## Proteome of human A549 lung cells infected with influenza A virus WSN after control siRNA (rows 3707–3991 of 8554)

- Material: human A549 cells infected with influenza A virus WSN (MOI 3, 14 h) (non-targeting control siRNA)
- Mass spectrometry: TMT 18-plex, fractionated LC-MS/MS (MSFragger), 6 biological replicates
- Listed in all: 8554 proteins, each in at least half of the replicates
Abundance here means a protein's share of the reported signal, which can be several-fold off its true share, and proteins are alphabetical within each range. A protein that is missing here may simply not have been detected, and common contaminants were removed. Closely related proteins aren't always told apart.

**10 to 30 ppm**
- ABRAXAS2 BRISC complex subunit Abraxas 2 [Q15018]
- ACOX3 Peroxisomal acyl-coenzyme A oxidase 3 [O15254]
- ACSM3 Acyl-coenzyme A synthetase ACSM3, mitochondrial [Q53FZ2]
- ADCK5 Uncharacterized aarF domain-containing protein kinase 5 [Q3MIX3]
- ADI1 Acireductone dioxygenase [Q9BV57]
- AGMAT Guanidino acid hydrolase, mitochondrial [Q9BSE5]
- AGPAT3 1-acyl-sn-glycerol-3-phosphate acyltransferase gamma [Q9NRZ7]
- ANKRD11 Ankyrin repeat domain-containing protein 11 [Q6UB99]
- ANKRD28 Serine/threonine-protein phosphatase 6 regulatory ankyrin repeat subunit A [O15084]
- AP1S1 AP-1 complex subunit sigma-1A [P61966]
- ARAP1 Arf-GAP with Rho-GAP domain, ANK repeat and PH domain-containing protein 1 [Q96P48]
- ARFGAP1 ADP-ribosylation factor GTPase-activating protein 1 [Q8N6T3]
- ARHGAP17 Rho GTPase-activating protein 17 [Q68EM7]
- ARIH1 E3 ubiquitin-protein ligase ARIH1 [Q9Y4X5]
- ARL6IP1 ADP-ribosylation factor-like protein 6-interacting protein 1 [Q15041]
- ARV1 Protein ARV1 [Q9H2C2]
- ASAP2 Arf-GAP with SH3 domain, ANK repeat and PH domain-containing protein 2 [O43150]
- ATG16L1 Autophagy-related protein 16-1 [Q676U5]
- ATG7 Ubiquitin-like modifier-activating enzyme ATG7 [O95352]
- ATP11A Phospholipid-transporting ATPase IH [P98196]
- ATP11B Phospholipid-transporting ATPase IF [Q9Y2G3]
- BAG5 BAG family molecular chaperone regulator 5 [Q9UL15]
- BAZ2B Bromodomain adjacent to zinc finger domain protein 2B [Q9UIF8]
- BCAM Basal cell adhesion molecule [P50895]
- BLTP3B Bridge-like lipid transfer protein family member 3B [A0JNW5]
- BPNT1 3'(2'),5'-bisphosphate nucleotidase 1 [O95861]
- BRAP BRCA1-associated protein [Q7Z569]
- BRD1 Bromodomain-containing protein 1 [O95696]
- BRF1 Transcription factor IIIB 90 kDa subunit [Q92994]
- C11orf68 UPF0696 protein C11orf68 [Q9H3H3]
- CAMKK1 Calcium/calmodulin-dependent protein kinase kinase 1 [Q8N5S9]
- CD99L2 CD99 antigen-like protein 2 [Q8TCZ2]
- CDCA2 Cell division cycle-associated protein 2 [Q69YH5]
- CDK5 Cyclin-dependent kinase 5 [Q00535]
- CDS2 Phosphatidate cytidylyltransferase 2 [O95674]
- CENPC Centromere protein C [Q03188]
- CFAP20 Cilia- and flagella-associated protein 20 [Q9Y6A4]
- CHMP1B Charged multivesicular body protein 1b [Q7LBR1]
- CLYBL Citramalyl-CoA lyase, mitochondrial [Q8N0X4]
- CNNM4 Metal transporter CNNM4 [Q6P4Q7]
- COA6 Cytochrome c oxidase assembly factor 6 homolog [Q5JTJ3]
- COMMD3 COMM domain-containing protein 3 [Q9UBI1]
- COPS5 COP9 signalosome complex subunit 5 [Q92905]
- COPS6 COP9 signalosome complex subunit 6 [Q7L5N1]
- COQ3 Ubiquinone biosynthesis O-methyltransferase, mitochondrial [Q9NZJ6]
- COQ6 Ubiquinone biosynthesis monooxygenase COQ6, mitochondrial [Q9Y2Z9]
- COX15 Heme A synthase COX15 [Q7KZN9]
- COX19 Cytochrome c oxidase assembly protein COX19 [Q49B96]
- COX7B Cytochrome c oxidase subunit 7B, mitochondrial [P24311]
- CPNE1 Copine-1 [Q99829]
- CPNE8 Copine-8 [Q86YQ8]
- CRLF3 Cytokine receptor-like factor 3 [Q8IUI8]
- CSTB Cystatin-B [P04080]
- CTTNBP2NL CTTNBP2 N-terminal-like protein [Q9P2B4]
- CUTA Protein CutA [O60888]
- CWC15 Spliceosome-associated protein CWC15 homolog [Q9P013]
- CWC25 Pre-mRNA-splicing factor CWC25 homolog [Q9NXE8]
- DCAF7 DDB1- and CUL4-associated factor 7 [P61962]
- DCDC2 Doublecortin domain-containing protein 2 [Q9UHG0]
- DCTN3 Dynactin subunit 3 [O75935]
- DDAH2 Putative hydrolase DDAH2 [O95865]
- DDX60L Probable ATP-dependent RNA helicase DDX60-like [Q5H9U9]
- DNAJB6 DnaJ homolog subfamily B member 6 [O75190]
- DPY30 Protein dpy-30 homolog [Q9C005]
- DPYSL5 Dihydropyrimidinase-related protein 5 [Q9BPU6]
- DRAP1 Dr1-associated corepressor [Q14919]
- DTWD2 tRNA-uridine aminocarboxypropyltransferase 2 [Q8NBA8]
- EAPP E2F-associated phosphoprotein [Q56P03]
- EDEM3 ER degradation-enhancing alpha-mannosidase-like protein 3 [Q9BZQ6]
- EEF2K Eukaryotic elongation factor 2 kinase [O00418]
- EFR3A Protein EFR3 homolog A [Q14156]
- EIF2B2 Translation initiation factor eIF2B subunit beta [P49770]
- ELMOD2 ELMO domain-containing protein 2 [Q8IZ81]
- ELOVL5 Very long chain fatty acid elongase 5 [Q9NYP7]
- EMC6 ER membrane protein complex subunit 6 [Q9BV81]
- EMC8 ER membrane protein complex subunit 8 [O43402]
- ENY2 Transcription and mRNA export factor ENY2 [Q9NPA8]
- ERCC4 DNA repair endonuclease XPF [Q92889]
- ERG28 Ergosterol biosynthetic protein 28 homolog [Q9UKR5]
- EXOSC3 Exosome complex component RRP40 [Q9NQT5]
- EXTL3 Exostosin-like 3 [O43909]
- FAM114A2 Protein FAM114A2 [Q9NRY5]
- FAM177A1 Protein FAM177A1 [Q8N128]
- FAM234A Protein FAM234A [Q9H0X4]
- FAM98C Protein FAM98C [Q17RN3]
- FARP1 FERM, ARHGEF and pleckstrin domain-containing protein 1 [Q9Y4F1]
- FN3K Fructosamine-3-kinase [Q9H479]
- FNBP1L Formin-binding protein 1-like [Q5T0N5]
- FOSL2 Fos-related antigen 2 [P15408]
- FTL Ferritin light chain [P02792]
- GALC Galactocerebrosidase [P54803]
- GDE1 Glycerophosphodiester phosphodiesterase 1 [Q9NZC3]
- GDI1 Rab GDP dissociation inhibitor alpha [P31150]
- GMPPA Mannose-1-phosphate guanylyltransferase regulatory subunit alpha [Q96IJ6]
- GMPPB Mannose-1-phosphate guanylyltransferase catalytic subunit beta [Q9Y5P6]
- GNAI1 Guanine nucleotide-binding protein G(i) subunit alpha-1 [P63096]
- GNE Bifunctional UDP-N-acetylglucosamine 2-epimerase/N-acetylmannosamine kinase [Q9Y223]
- GOLGA7 Golgin subfamily A member 7 [Q7Z5G4]
- GPD1L Glycerol-3-phosphate dehydrogenase 1-like protein [Q8N335]
- GPT2 Alanine aminotransferase 2 [Q8TD30]
- GSDMD Gasdermin-D [P57764]
- GSK3B Glycogen synthase kinase-3 beta [P49841]
- GTF2H2 General transcription factor IIH subunit 2 [Q13888]
- GULP1 PTB domain-containing engulfment adapter protein 1 [Q9UBP9]
- HDHD3 Haloacid dehalogenase-like hydrolase domain-containing protein 3 [Q9BSH5]
- HEATR5A HEAT repeat-containing protein 5A [Q86XA9]
- HERC1 Probable E3 ubiquitin-protein ligase HERC1 [Q15751]
- HINT3 Adenosine 5'-monophosphoramidase HINT3 [Q9NQE9]
- HIP1R Huntingtin-interacting protein 1-related protein [O75146]
- HMG20A High mobility group protein 20A [Q9NP66]
- HMGXB4 HMG domain-containing protein 4 [Q9UGU5]
- HPF1 Histone PARylation factor 1 [Q9NWY4]
- HSD17B7 3-keto-steroid reductase/17-beta-hydroxysteroid dehydrogenase 7 [P56937]
- HSDL1 Inactive hydroxysteroid dehydrogenase-like protein 1 [Q3SXM5]
- HTRA2 Serine protease HTRA2, mitochondrial [O43464]
- IAH1 Isoamyl acetate-hydrolyzing esterase 1 homolog [Q2TAA2]
- IBA57 Iron-sulfur cluster assembly factor IBA57, mitochondrial [Q5T440]
- IFT74 Intraflagellar transport protein 74 homolog [Q96LB3]
- IGBP1 Immunoglobulin-binding protein 1 [P78318]
- IKBKB Inhibitor of nuclear factor kappa-B kinase subunit beta [O14920]
- IMPDH1 Inosine-5'-monophosphate dehydrogenase 1 [P20839]
- IRF2BPL Probable E3 ubiquitin-protein ligase IRF2BPL [Q9H1B7]
- ISG20L2 Interferon-stimulated 20 kDa exonuclease-like 2 [Q9H9L3]
- JUNB Transcription factor JunB [P17275]
- KAT6A Histone acetyltransferase KAT6A [Q92794]
- KIF20B Kinesin-like protein KIF20B [Q96Q89]
- KLHDC4 Kelch domain-containing protein 4 [Q8TBB5]
- LDLR Low-density lipoprotein receptor [P01130]
- LIG4 DNA ligase 4 [P49917]
- LIMD1 LIM domain-containing protein 1 [Q9UGP4]
- LIN54 Protein lin-54 homolog [Q6MZP7]
- LIN7A Protein lin-7 homolog A [O14910]
- LPIN1 Phosphatidate phosphatase LPIN1 [Q14693]
- LPP Lipoma-preferred partner [Q93052]
- LRCH1 Leucine-rich repeat and calponin homology domain-containing protein 1 [Q9Y2L9]
- LRCH4 Leucine-rich repeat and calponin homology domain-containing protein 4 [O75427]
- LRRC41 Leucine-rich repeat-containing protein 41 [Q15345]
- LRRFIP2 Leucine-rich repeat flightless-interacting protein 2 [Q9Y608]
- LSM2 U6 snRNA-associated Sm-like protein LSm2 [Q9Y333]
- LTV1 Protein LTV1 homolog [Q96GA3]
- MAP1LC3B2 Microtubule-associated protein 1 light chain 3 beta 2 [A6NCE7]
- MAP2K2 Dual specificity mitogen-activated protein kinase kinase 2 [P36507]
- MAP2K3 Dual specificity mitogen-activated protein kinase kinase 3 [P46734]
- MAP4K3 Mitogen-activated protein kinase kinase kinase kinase 3 [Q8IVH8]
- MARS2 Methionine--tRNA ligase, mitochondrial [Q96GW9]
- MBD3 Methyl-CpG-binding domain protein 3 [O95983]
- MCUR1 Mitochondrial calcium uniporter regulator 1 [Q96AQ8]
- MED15 Mediator of RNA polymerase II transcription subunit 15 [Q96RN5]
- MED4 Mediator of RNA polymerase II transcription subunit 4 [Q9NPJ6]
- MINPP1 Multiple inositol polyphosphate phosphatase 1 [Q9UNW1]
- MKRN2 E3 ubiquitin-protein ligase makorin-2 [Q9H000]
- MLPH Melanophilin [Q9BV36]
- MNAT1 CDK-activating kinase assembly factor MAT1 [P51948]
- MRM1 rRNA methyltransferase 1, mitochondrial [Q6IN84]
- MRPL27 Large ribosomal subunit protein bL27m [Q9P0M9]
- MSRB2 Methionine-R-sulfoxide reductase B2, mitochondrial [Q9Y3D2]
- MTHFS 5-formyltetrahydrofolate cyclo-ligase [P49914]
- NADSYN1 Glutamine-dependent NAD(+) synthetase [Q6IA69]
- NAGK N-acetyl-D-glucosamine kinase [Q9UJ70]
- NAGLU Alpha-N-acetylglucosaminidase [P54802]
- NDST1 Bifunctional heparan sulfate N-deacetylase/N-sulfotransferase 1 [P52848]
- NDUFS4 NADH dehydrogenase [ubiquinone] iron-sulfur protein 4, mitochondrial [O43181]
- NELFA Negative elongation factor A [Q9H3P2]
- NFKB1 Nuclear factor NF-kappa-B p105 subunit [P19838]
- NIPSNAP1 Protein NipSnap homolog 1 [Q9BPW8]
- NNMT Nicotinamide N-methyltransferase [P40261]
- NOL9 Polynucleotide 5'-hydroxyl-kinase NOL9 [Q5SY16]
- NRCAM Neuronal cell adhesion molecule [Q92823]
- NSL1 Kinetochore-associated protein NSL1 homolog [Q96IY1]
- NT5DC2 5'-nucleotidase domain-containing protein 2 [Q9H857]
- ORC5 Origin recognition complex subunit 5 [O43913]
- PALM Paralemmin-1 [O75781]
- PARVA Alpha-parvin [Q9NVD7]
- PAXX Protein PAXX [Q9BUH6]
- PDF Peptide deformylase, mitochondrial [Q9HBH1]
- PDZK1 Na(+)/H(+) exchange regulatory cofactor NHE-RF3 [Q5T2W1]
- PEF1 Peflin [Q9UBV8]
- PEX16 Peroxisomal membrane protein PEX16 [Q9Y5Y5]
- PIEZO1 Piezo-type mechanosensitive ion channel component 1 [Q92508]
- PIK3R4 Phosphoinositide 3-kinase regulatory subunit 4 [Q99570]
- PIP4K2A Phosphatidylinositol 5-phosphate 4-kinase type-2 alpha [P48426]
- PLEKHA1 Pleckstrin homology domain-containing family A member 1 [Q9HB21]
- PLEKHA7 Pleckstrin homology domain-containing family A member 7 [Q6IQ23]
- PLEKHG3 Pleckstrin homology domain-containing family G member 3 [A1L390]
- PNISR Arginine/serine-rich protein PNISR [Q8TF01]
- PNKD Probable thioesterase PNKD [Q8N490]
- PNMA2 Paraneoplastic antigen Ma2 [Q9UL42]
- POU2F1 POU domain, class 2, transcription factor 1 [P14859]
- PPP1R21 Protein phosphatase 1 regulatory subunit 21 [Q6ZMI0]
- PPP1R9A Neurabin-1 [Q9ULJ8]
- PPP2CB Serine/threonine-protein phosphatase 2A catalytic subunit beta isoform [P62714]
- PPP2R5A Serine/threonine-protein phosphatase 2A 56 kDa regulatory subunit alpha isoform [Q15172]
- PPP2R5E Serine/threonine-protein phosphatase 2A 56 kDa regulatory subunit epsilon isoform [Q16537]
- PPP4R3B Serine/threonine-protein phosphatase 4 regulatory subunit 3B [Q5MIZ7]
- PQBP1 Polyglutamine-binding protein 1 [O60828]
- PRAG1 Inactive tyrosine-protein kinase PRAG1 [Q86YV5]
- PRCC Proline-rich protein PRCC [Q92733]
- PRKCD Protein kinase C delta type [Q05655]
- PRKRIP1 PRKR-interacting protein 1 [Q9H875]
- PRMT3 Protein arginine N-methyltransferase 3 [O60678]
- PSME3IP1 PSME3-interacting protein [Q9GZU8]
- PSMG3 Proteasome assembly chaperone 3 [Q9BT73]
- PTDSS1 Phosphatidylserine synthase 1 [P48651]
- QRICH1 Transcriptional regulator QRICH1 [Q2TAL8]
- QRSL1 Glutamyl-tRNA(Gln) amidotransferase subunit A, mitochondrial [Q9H0R6]
- RAP1GAP Rap1 GTPase-activating protein 1 [P47736]
- RAPGEF6 Rap guanine nucleotide exchange factor 6 [Q8TEU7]
- RBM5 RNA-binding protein 5 [P52756]
- RERE Arginine-glutamic acid dipeptide repeats protein [Q9P2R6]
- RFT1 Man(5)GlcNAc(2)-PP-dolichol translocation protein RFT1 [Q96AA3]
- RHBDD2 Rhomboid domain-containing protein 2 [Q6NTF9]
- RING1 E3 ubiquitin-protein ligase RING1 [Q06587]
- RPIA Ribose-5-phosphate isomerase [P49247]
- RPRD1A Regulation of nuclear pre-mRNA domain-containing protein 1A [Q96P16]
- RPS4Y1 Small ribosomal subunit protein eS4, Y isoform 1 [P22090]
- RPUSD3 Mitochondrial mRNA pseudouridine synthase RPUSD3 [Q6P087]
- RPUSD4 Pseudouridylate synthase RPUSD4, mitochondrial [Q96CM3]
- RRP7A Ribosomal RNA-processing protein 7 homolog A [Q9Y3A4]
- RSBN1L Lysine-specific demethylase RSBN1L [Q6PCB5]
- SCO2 Protein SCO2 homolog, mitochondrial [O43819]
- SCYL1 N-terminal kinase-like protein [Q96KG9]
- SIPA1L1 Signal-induced proliferation-associated 1-like protein 1 [O43166]
- SLC25A46 Mitochondrial outer membrane protein SLC25A46 [Q96AG3]
- SLC30A5 Proton-coupled zinc antiporter SLC30A5 [Q8TAD4]
- SMIM12 Small integral membrane protein 12 [Q96EX1]
- SNRNP27 U4/U6.U5 small nuclear ribonucleoprotein 27 kDa protein [Q8WVK2]
- SPART Spartin [Q8N0X7]
- SPCS3 Signal peptidase complex subunit 3 [P61009]
- SRGAP1 SLIT-ROBO Rho GTPase-activating protein 1 [Q7Z6B7]
- SRGAP2 SLIT-ROBO Rho GTPase-activating protein 2 [O75044]
- SSU72 RNA polymerase II subunit A C-terminal domain phosphatase SSU72 [Q9NP77]
- STAMBP STAM-binding protein [O95630]
- STK11IP Serine/threonine-protein kinase 11-interacting protein [Q8N1F8]
- STK38 Serine/threonine-protein kinase 38 [Q15208]
- STX7 Syntaxin-7 [O15400]
- SUZ12 Polycomb protein SUZ12 [Q15022]
- TAF9 Transcription initiation factor TFIID subunit 9 [Q16594]
- TAOK2 Serine/threonine-protein kinase TAO2 [Q9UL54]
- TAP1 Antigen peptide transporter 1 [Q03518]
- TBC1D2B TBC1 domain family member 2B [Q9UPU7]
- TBCC Tubulin-specific chaperone C [Q15814]
- TBXAS1 Thromboxane-A synthase [P24557]
- TCAF1 TRPM8 channel-associated factor 1 [Q9Y4C2]
- TEFM Transcription elongation factor, mitochondrial [Q96QE5]
- THUMPD3 tRNA (guanine(6)-N(2))-methyltransferase THUMP3 [Q9BV44]
- TMED1 Transmembrane emp24 domain-containing protein 1 [Q13445]
- TMED3 Transmembrane emp24 domain-containing protein 3 [Q9Y3Q3]
- TMED5 Transmembrane emp24 domain-containing protein 5 [Q9Y3A6]
- TMEM120A Transmembrane protein 120A [Q9BXJ8]
- TMUB2 Transmembrane and ubiquitin-like domain-containing protein 2 [Q71RG4]
- TOMM22 Mitochondrial import receptor subunit TOM22 homolog [Q9NS69]
- TP53RK EKC/KEOPS complex subunit TP53RK [Q96S44]
- TRAPPC4 Trafficking protein particle complex subunit 4 [Q9Y296]
- TRIM24 Transcription intermediary factor 1-alpha [O15164]
- TRMU Mitochondrial tRNA-specific 2-thiouridylase 1 [O75648]
- TSEN2 tRNA-splicing endonuclease subunit Sen2 [Q8NCE0]
- TTLL12 Tubulin--tyrosine ligase-like protein 12 [Q14166]
- TUBB2A Tubulin beta-2A chain [Q13885]
- UBA5 Ubiquitin-like modifier-activating enzyme 5 [Q9GZZ9]
- UBAP2 Ubiquitin-associated protein 2 [Q5T6F2]
- UBE2K Ubiquitin-conjugating enzyme E2 K [P61086]
- UBE4B Ubiquitin conjugation factor E4 B [O95155]
- UBR1 E3 ubiquitin-protein ligase UBR1 [Q8IWV7]
- UBR7 Putative E3 ubiquitin-protein ligase UBR7 [Q8N806]
- UBXN7 UBX domain-containing protein 7 [O94888]
- UNC13D Protein unc-13 homolog D [Q70J99]
- UPF3B Regulator of nonsense transcripts 3B [Q9BZI7]
- USP11 Ubiquitin carboxyl-terminal hydrolase 11 [P51784]
- USP16 Ubiquitin carboxyl-terminal hydrolase 16 [Q9Y5T5]
- USP32 Ubiquitin carboxyl-terminal hydrolase 32 [Q8NFA0]
- VPS13D Intermembrane lipid transfer protein VPS13D [Q5THJ4]
- VTI1B Vesicle transport through interaction with t-SNAREs homolog 1B [Q9UEU0]
- WASH2P WAS protein family homolog 2 [Q6VEQ5]
- WASHC2A WASH complex subunit 2A [Q641Q2]
- WDR77 Methylosome protein WDR77 [Q9BQA1]
- XIAP E3 ubiquitin-protein ligase XIAP [P98170]
- XPR1 Solute carrier family 53 member 1 [Q9UBH6]
- YIPF3 Protein YIPF3 [Q9GZM5]
- YIPF5 Protein YIPF5 [Q969M3]
- ZBTB38 Zinc finger and BTB domain-containing protein 38 [Q8NAP3]
- ZC3H7B Zinc finger CCCH domain-containing protein 7B [Q9UGR2]
- ZNF318 Zinc finger protein 318 [Q5VUA4]
- ZNF462 Zinc finger protein 462 [Q96JM2]
- ZNF668 Zinc finger protein 668 [Q96K58]
- ZRANB2 Zinc finger Ran-binding domain-containing protein 2 [O95218]